Homo sapiens ZNF518B Zinc finger protein 518B

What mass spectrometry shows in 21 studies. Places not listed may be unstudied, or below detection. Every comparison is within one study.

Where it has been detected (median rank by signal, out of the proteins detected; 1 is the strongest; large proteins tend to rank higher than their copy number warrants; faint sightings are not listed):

blastocyst  rank 810 of 5800 (1 study)
2-cell embryo  rank 1400 of 6100 (1 study)
germinal vesicle oocytes  rank 1600 of 6000 (1 study)
D283 Med cells  rank 4600 of 9600 (1 study)
MRC-5 cells (Homo sapiens with Simian adenovirus Y25 with Severe acute respiratory syndrome coronavirus 2)  rank 3800 of 5900 (1 study)
MRC-5 cells  rank 3800 of 5900 (1 study)
WM239A cells  rank 4200 of 7100 (1 study)
stem cell-derived cerebral organoids  rank 3800 of 5600 (1 study)
VCaP cells  rank 4300 of 7100 (1 study)
A673 cells  rank 4200 of 6300 (1 study)
HEK293 cells  rank 6400 of 11000 (1 study)
Mast97 cells  rank 6000 of 8700 (1 study)
SK-MEL-28 cells  rank 7300 of 11000 (1 study)

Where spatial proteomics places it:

nucleus  NCI-H727 cells, iNeurons
nucleoplasm  HEK293 cells

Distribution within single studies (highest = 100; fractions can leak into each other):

REH cells 100, COG-LL-319h cells 92, Jurkat cells 86, MOLT-4 cells 83, down to ALL-PO cells 20

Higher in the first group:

embryoid body differentiation vs undifferentiated stem cells, in embryoid bodies differentiated from human HS980 embryonic stem cells vs human HS980 embryonic stem cells: 1.6-fold (n=3)
8 uM Bortezomib (4 h) vs untreated, senescent cells, in human IMR90 lung fibroblasts: quantified only in Senescent + Bortezomib (n=4)
day 3 of neuronal differentiation vs undifferentiated iPSCs, in human KOLF2.1J iPSCs differentiated into neurons in culture: 2.6-fold (n=5)
day 9 of differentiation vs day 0 iPSCs, in human Ff-I01 iPSCs differentiated into hepatocyte-like cells in 2D culture: 1.9-fold (n=3)
DOT1L inhibitor plus EZH2 inhibitor vs DMSO, in human SU-DHL-6 diffuse large B cell lymphoma cells: 2.1-fold (n=4)

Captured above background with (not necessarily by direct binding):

PU.1 ΔQ-BirA vs NLS-BirA, in BirA fusion streptavidin pull-downs from human CTV-1 cells: 3.3-fold (n=3)
MAFG miniTurbo pull-down (DMSO) vs NLS-miniTurbo control, in streptavidin pull-downs of biotinylated proteins from human HEK293T cells expressing miniTurbo fusions: quantified only in MAFG DMSO (n=2)
EZH2 ProtA-TurboID vs IgG control, after DMSO, in human NCI-H69 small cell lung cancer cells: 14-fold (n=3)